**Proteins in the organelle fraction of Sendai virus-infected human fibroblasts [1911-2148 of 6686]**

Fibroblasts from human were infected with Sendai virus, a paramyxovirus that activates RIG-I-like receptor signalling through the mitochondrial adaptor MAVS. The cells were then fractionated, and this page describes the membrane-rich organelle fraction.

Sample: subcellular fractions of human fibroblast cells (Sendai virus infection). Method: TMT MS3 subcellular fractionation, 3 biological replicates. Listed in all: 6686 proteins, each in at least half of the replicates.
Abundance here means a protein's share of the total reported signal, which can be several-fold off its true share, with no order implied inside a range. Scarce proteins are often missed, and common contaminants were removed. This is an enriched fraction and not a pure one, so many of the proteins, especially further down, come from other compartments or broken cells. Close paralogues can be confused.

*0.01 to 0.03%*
{"gene": "ABCF3", "annotated_in": ""}
{"gene": "ABHD10", "annotated_in": "mitochondrion"}
{"gene": "ABHD16A", "annotated_in": "membrane"}
{"gene": "ACADSB", "annotated_in": "mitochondrion"}
{"gene": "ACOX3", "annotated_in": "peroxisome"}
{"gene": "ADRM1", "annotated_in": "cytoplasm and nucleus"}
{"gene": "AHCTF1", "annotated_in": "cytoplasm and nucleus"}
{"gene": "AIDA", "annotated_in": ""}
{"gene": "ALDH4A1", "annotated_in": "mitochondrion"}
{"gene": "ALDH6A1", "annotated_in": "mitochondrion"}
{"gene": "APEX1", "annotated_in": "nucleus and nucleolus"}
{"gene": "API5", "annotated_in": "nucleus and cytoplasm"}
{"gene": "ARFGAP1", "annotated_in": "cytoplasm and Golgi"}
{"gene": "ARHGAP21", "annotated_in": "Golgi and cell junction"}
{"gene": "ARL6IP5", "annotated_in": "endoplasmic reticulum and cell membrane"}
{"gene": "ARPC1A", "annotated_in": "cytoplasm and cytoskeleton"}
{"gene": "ATP1B1", "annotated_in": "cell membrane and apical cell membrane"}
{"gene": "ATP5MG", "annotated_in": "mitochondrion"}
{"gene": "ATP6V1D", "annotated_in": "membrane and cytoplasmic vesicle"}
{"gene": "ATP6V1H", "annotated_in": "cytoplasmic vesicle and clathrin-coated vesicle membrane"}
{"gene": "ATP9A", "annotated_in": "early endosome membrane and recycling endosome membrane"}
{"gene": "ATXN10", "annotated_in": "cytoplasm and perinuclear region"}
{"gene": "AUP1", "annotated_in": "endoplasmic reticulum and lipid droplet"}
{"gene": "B2M", "annotated_in": "secreted and cell surface"}
{"gene": "BAG3", "annotated_in": "nucleus and cytoplasm"}
{"gene": "BCAT2", "annotated_in": "mitochondrion"}
{"gene": "BGN", "annotated_in": "secreted and extracellular space"}
{"gene": "BSDC1", "annotated_in": ""}
{"gene": "BTF3L4", "annotated_in": ""}
{"gene": "C1GALT1C1", "annotated_in": "membrane"}
{"gene": "C2CD5", "annotated_in": "cytoplasmic vesicle membrane and cytoplasm"}
{"gene": "CAMK2G", "annotated_in": "sarcoplasmic reticulum membrane"}
{"gene": "CD46", "annotated_in": "cytoplasmic vesicle and secretory vesicle"}
{"gene": "CDC23", "annotated_in": ""}
{"gene": "CDCA3", "annotated_in": "cytoplasm and cytosol"}
{"gene": "CDKAL1", "annotated_in": "endoplasmic reticulum"}
{"gene": "CEP128", "annotated_in": "cytoplasm and cytoskeleton"}
{"gene": "CEP350", "annotated_in": "cytoplasm and cytoskeleton"}
{"gene": "CLPTM1L", "annotated_in": "endoplasmic reticulum"}
{"gene": "COG4", "annotated_in": "cytoplasm and cytosol"}
{"gene": "COL2A1", "annotated_in": "secreted and extracellular space"}
{"gene": "COMMD10", "annotated_in": "cytoplasm and nucleus"}
{"gene": "COPS4", "annotated_in": "cytoplasm and nucleus"}
{"gene": "COX5B", "annotated_in": "mitochondrion"}
{"gene": "CPNE3", "annotated_in": "nucleus and cytoplasm"}
{"gene": "CRYBG3", "annotated_in": ""}
{"gene": "CSGALNACT2", "annotated_in": "Golgi"}
{"gene": "CSNK1A1", "annotated_in": "cytoplasm and cytoskeleton"}
{"gene": "CSNK1G3", "annotated_in": "cytoplasm"}
{"gene": "CTIF", "annotated_in": "cytoplasm and perinuclear region"}
{"gene": "CTPS1", "annotated_in": "cytoplasm and cytosol"}
{"gene": "CTTNBP2NL", "annotated_in": "cell projection and lamellipodium"}
{"gene": "CUL2", "annotated_in": "nucleus"}
{"gene": "CWF19L1", "annotated_in": ""}
{"gene": "DBT", "annotated_in": "mitochondrion"}
{"gene": "DCBLD1", "annotated_in": "membrane"}
{"gene": "DCLK2", "annotated_in": "cytoplasm and cytoskeleton"}
{"gene": "DDX18", "annotated_in": "nucleus and nucleolus"}
{"gene": "DDX23", "annotated_in": "nucleus and chromosome"}
{"gene": "DDX24", "annotated_in": "cytoplasm and nucleus"}
{"gene": "DDX39B", "annotated_in": "nucleus and cytoplasm"}
{"gene": "DDX42", "annotated_in": "cytoplasm and nucleus"}
{"gene": "DOCK9", "annotated_in": "endomembrane system"}
{"gene": "DRG2", "annotated_in": "nucleus and cytoplasm"}
{"gene": "DSEL", "annotated_in": "membrane"}
{"gene": "ECT2", "annotated_in": "nucleus and cytoplasm"}
{"gene": "EFHD2", "annotated_in": "membrane raft"}
{"gene": "EIF2B5", "annotated_in": "cytoplasm and cytosol"}
{"gene": "EPG5", "annotated_in": "cytoplasm and perinuclear region"}
{"gene": "ERCC6L", "annotated_in": "chromosome and centromere"}
{"gene": "EXT1", "annotated_in": "Golgi and endoplasmic reticulum"}
{"gene": "FAHD1", "annotated_in": "mitochondrion and cytoplasm"}
{"gene": "FAM20B", "annotated_in": "Golgi"}
{"gene": "FGD4", "annotated_in": "cytoplasm and cytoskeleton"}
{"gene": "FHIP2A", "annotated_in": ""}
{"gene": "FRMD4A", "annotated_in": "cytoplasm and cytoskeleton"}
{"gene": "FTH1", "annotated_in": "cytoplasm and lysosome"}
{"gene": "GAS6", "annotated_in": "secreted"}
{"gene": "GIPC1", "annotated_in": "cytoplasm and membrane"}
{"gene": "GIT1", "annotated_in": "cytoplasm and synapse"}
{"gene": "GLA", "annotated_in": "lysosome"}
{"gene": "GPNMB", "annotated_in": "cell membrane and melanosome membrane"}
{"gene": "GPRIN1", "annotated_in": "cell membrane and cell projection"}
{"gene": "GSK3A", "annotated_in": ""}
{"gene": "GTPBP1", "annotated_in": "cytoplasm"}
{"gene": "H1-5", "annotated_in": "nucleus and chromosome"}
{"gene": "HMGCL", "annotated_in": "mitochondrion and peroxisome"}
{"gene": "HOMER3", "annotated_in": "cytoplasm and postsynaptic density"}
{"gene": "INPP4B", "annotated_in": ""}
{"gene": "IST1", "annotated_in": "cytoplasmic vesicle and cytoplasm"}
{"gene": "KPNA2", "annotated_in": "cytoplasm and nucleus"}
{"gene": "LARS2", "annotated_in": "mitochondrion"}
{"gene": "LBR", "annotated_in": "nucleus and endoplasmic reticulum"}
{"gene": "LGMN", "annotated_in": "lysosome"}
{"gene": "LIG1", "annotated_in": "nucleus"}
{"gene": "LLGL1", "annotated_in": "early endosome membrane and Golgi"}
{"gene": "LOXL3", "annotated_in": "secreted and extracellular space"}
{"gene": "LPCAT2", "annotated_in": "endoplasmic reticulum and Golgi"}
{"gene": "LRRFIP1", "annotated_in": "nucleus and cytoplasm"}
{"gene": "LSM14B", "annotated_in": "cytoplasm and cytoplasmic ribonucleoprotein granule"}
{"gene": "MAN1A2", "annotated_in": "Golgi"}
{"gene": "MCCC1", "annotated_in": "mitochondrion"}
{"gene": "MCM4", "annotated_in": "nucleus and chromosome"}
{"gene": "MCM6", "annotated_in": "nucleus and chromosome"}
{"gene": "MESD", "annotated_in": "endoplasmic reticulum"}
{"gene": "MGME1", "annotated_in": "mitochondrion"}
{"gene": "MIA2", "annotated_in": "endoplasmic reticulum"}
{"gene": "MID1", "annotated_in": "cytoplasm and cytoskeleton"}
{"gene": "MRPL1", "annotated_in": "mitochondrion"}
{"gene": "MRPL16", "annotated_in": "mitochondrion"}
{"gene": "MRPL3", "annotated_in": "mitochondrion"}
{"gene": "MRPL46", "annotated_in": "mitochondrion"}
{"gene": "MRPL9", "annotated_in": "mitochondrion"}
{"gene": "MRPS30", "annotated_in": "mitochondrion"}
{"gene": "MRPS34", "annotated_in": "mitochondrion"}
{"gene": "MTPAP", "annotated_in": "cytoplasm and mitochondrion"}
{"gene": "MXRA7", "annotated_in": "membrane"}
{"gene": "MYL6B", "annotated_in": ""}
{"gene": "NAGA", "annotated_in": "lysosome"}
{"gene": "NAV2", "annotated_in": "nucleus"}
{"gene": "NDUFA4", "annotated_in": "mitochondrion"}
{"gene": "NDUFAF1", "annotated_in": "mitochondrion"}
{"gene": "NDUFAF2", "annotated_in": "mitochondrion"}
{"gene": "NEK9", "annotated_in": "cytoplasm and nucleus"}
{"gene": "NENF", "annotated_in": "secreted and extracellular space"}
{"gene": "NFKB1", "annotated_in": "cytoplasm and nucleus"}
{"gene": "NID2", "annotated_in": "secreted and extracellular space"}
{"gene": "NOA1", "annotated_in": "mitochondrion"}
{"gene": "NPTN", "annotated_in": "cell membrane and postsynaptic density"}
{"gene": "NUP107", "annotated_in": "nucleus and nuclear pore complex"}
{"gene": "NUP54", "annotated_in": "nucleus and nuclear pore complex"}
{"gene": "NUP88", "annotated_in": "nucleus and nuclear pore complex"}
{"gene": "OCC1", "annotated_in": ""}
{"gene": "OTUD4", "annotated_in": "cytoplasm and nucleus"}
{"gene": "PAPSS1", "annotated_in": ""}
{"gene": "PARP12", "annotated_in": "nucleus and Golgi"}
{"gene": "PARP9", "annotated_in": "cytoplasm and cytosol"}
{"gene": "PBK", "annotated_in": ""}
{"gene": "PDS5A", "annotated_in": "nucleus"}
{"gene": "PDS5B", "annotated_in": "nucleus"}
{"gene": "PDXDC1", "annotated_in": ""}
{"gene": "PELO", "annotated_in": "cytoplasm"}
{"gene": "PIGS", "annotated_in": "endoplasmic reticulum"}
{"gene": "PLEKHA5", "annotated_in": "cytoplasm"}
{"gene": "POLR1A", "annotated_in": "nucleus and nucleolus"}
{"gene": "PPP1R9B", "annotated_in": "cytoplasm and cytoskeleton"}
{"gene": "PPP2R5D", "annotated_in": "cytoplasm and nucleus"}
{"gene": "PRKAR2A", "annotated_in": "cytoplasm and cell membrane"}
{"gene": "PRKRA", "annotated_in": "cytoplasm and perinuclear region"}
{"gene": "PRORP", "annotated_in": "mitochondrion"}
{"gene": "PSD3", "annotated_in": "cell membrane and cell projection"}
{"gene": "PSMA3", "annotated_in": "cytoplasm and nucleus"}
{"gene": "PSMA4", "annotated_in": "cytoplasm and nucleus"}
{"gene": "PSMA7", "annotated_in": "cytoplasm and nucleus"}
{"gene": "PSMD5", "annotated_in": ""}
{"gene": "PSMD6", "annotated_in": ""}
{"gene": "PUF60", "annotated_in": "nucleus"}
{"gene": "RAB4B", "annotated_in": "cell membrane and early endosome membrane"}
{"gene": "RAP2C", "annotated_in": "cytoplasm and recycling endosome membrane"}
{"gene": "RASAL2", "annotated_in": ""}
{"gene": "RBMS2", "annotated_in": "nucleus"}
{"gene": "RBMS3", "annotated_in": "cytoplasm"}
{"gene": "RCC2", "annotated_in": "nucleus and nucleolus"}
{"gene": "RIC8A", "annotated_in": "cytoplasm and cell cortex"}
{"gene": "RIN1", "annotated_in": "cytoplasm and membrane"}
{"gene": "RMC1", "annotated_in": "lysosome and late endosome membrane"}
{"gene": "RMDN3", "annotated_in": "mitochondrion and cytoplasm"}
{"gene": "RNH1", "annotated_in": "cytoplasm and nucleus"}
{"gene": "RPTOR", "annotated_in": "lysosome and cytoplasm"}
{"gene": "RRAS2", "annotated_in": "cell membrane and Golgi"}
{"gene": "RRP12", "annotated_in": "nucleus and nucleolus"}
{"gene": "RUSF1", "annotated_in": "membrane"}
{"gene": "SART1", "annotated_in": "nucleus"}
{"gene": "SASH1", "annotated_in": "cytoplasm"}
{"gene": "SCARF2", "annotated_in": "membrane"}
{"gene": "SEH1L", "annotated_in": "chromosome and centromere"}
{"gene": "SF3A1", "annotated_in": "nucleus"}
{"gene": "SH2D4A", "annotated_in": "cytoplasm"}
{"gene": "SH3GL1", "annotated_in": "cytoplasm and early endosome membrane"}
{"gene": "SH3GLB1", "annotated_in": "cytoplasm and Golgi"}
{"gene": "SH3GLB2", "annotated_in": "cytoplasm"}
{"gene": "SHOC2", "annotated_in": "cytoplasm and nucleus"}
{"gene": "SKIC8", "annotated_in": "nucleus and cytoplasm"}
{"gene": "SLC35B2", "annotated_in": "Golgi"}
{"gene": "SLC38A2", "annotated_in": "cell membrane"}
{"gene": "SLC4A2", "annotated_in": "apical cell membrane and basolateral cell membrane"}
{"gene": "SLC4A7", "annotated_in": "basolateral cell membrane and apical cell membrane"}
{"gene": "SMARCA4", "annotated_in": "nucleus"}
{"gene": "SMARCC2", "annotated_in": "nucleus"}
{"gene": "SMURF2", "annotated_in": "nucleus and cytoplasm"}
{"gene": "SNAP29", "annotated_in": "cytoplasm and Golgi"}
{"gene": "SON", "annotated_in": "nucleus"}
{"gene": "SPRY4", "annotated_in": "cytoplasm and cell projection"}
{"gene": "SPRYD7", "annotated_in": ""}
{"gene": "SRRM2", "annotated_in": "nucleus"}
{"gene": "SRRT", "annotated_in": "nucleus and nucleoplasm"}
{"gene": "STING1", "annotated_in": "endoplasmic reticulum and cytoplasm"}
{"gene": "STRN", "annotated_in": "cytoplasm and membrane"}
{"gene": "STUB1", "annotated_in": "cytoplasm and nucleus"}
{"gene": "STX6", "annotated_in": "Golgi and recycling endosome membrane"}
{"gene": "SYNE3", "annotated_in": "nucleus and rough endoplasmic reticulum"}
{"gene": "TBRG4", "annotated_in": "mitochondrion"}
{"gene": "TDRD3", "annotated_in": "cytoplasm and nucleus"}
{"gene": "TDRD7", "annotated_in": "cytoplasm"}
{"gene": "TEX264", "annotated_in": "endoplasmic reticulum and cytoplasmic vesicle"}
{"gene": "TFB2M", "annotated_in": "mitochondrion"}
{"gene": "TFPI2", "annotated_in": "secreted"}
{"gene": "TGFB1I1", "annotated_in": "cell junction and focal adhesion"}
{"gene": "THRAP3", "annotated_in": "nucleus and nucleoplasm"}
{"gene": "THSD4", "annotated_in": "secreted and extracellular space"}
{"gene": "TIMM50", "annotated_in": "mitochondrion and nucleus"}
{"gene": "TMEM131", "annotated_in": "membrane"}
{"gene": "TMOD3", "annotated_in": "cytoplasm and cytoskeleton"}
{"gene": "TMX2", "annotated_in": "endoplasmic reticulum and mitochondrion"}
{"gene": "TOR1AIP1", "annotated_in": "nucleus"}
{"gene": "TOR4A", "annotated_in": "membrane"}
{"gene": "TPP1", "annotated_in": "lysosome and melanosome"}
{"gene": "TRHDE", "annotated_in": "membrane"}
{"gene": "TRIM4", "annotated_in": "cytoplasm"}
{"gene": "TRIP10", "annotated_in": "cytoplasm and cytoskeleton"}
{"gene": "TRIP13", "annotated_in": ""}
{"gene": "TRRAP", "annotated_in": "nucleus"}
{"gene": "TSC2", "annotated_in": "lysosome and cytoplasm"}
{"gene": "TUBA1C", "annotated_in": "cytoplasm and cytoskeleton"}
{"gene": "TXNL1", "annotated_in": "cytoplasm and nucleus"}
{"gene": "UBAP2", "annotated_in": "nucleus and chromosome"}
{"gene": "UBE2O", "annotated_in": "cytoplasm and nucleus"}
{"gene": "UBR5", "annotated_in": "nucleus and cytoplasm"}
{"gene": "UPF3B", "annotated_in": "nucleus and cytoplasm"}
{"gene": "USE1", "annotated_in": "endoplasmic reticulum"}
{"gene": "VBP1", "annotated_in": "cytoplasm and nucleus"}
{"gene": "VPS29", "annotated_in": "cytoplasm and membrane"}
{"gene": "VPS52", "annotated_in": "Golgi and endosome membrane"}
{"gene": "YARS2", "annotated_in": "mitochondrion"}
{"gene": "YWHAH", "annotated_in": ""}
{"gene": "ZDHHC5", "annotated_in": "cell membrane and synapse"}
{"gene": "ZFPL1", "annotated_in": "Golgi"}
{"gene": "ZZEF1", "annotated_in": ""}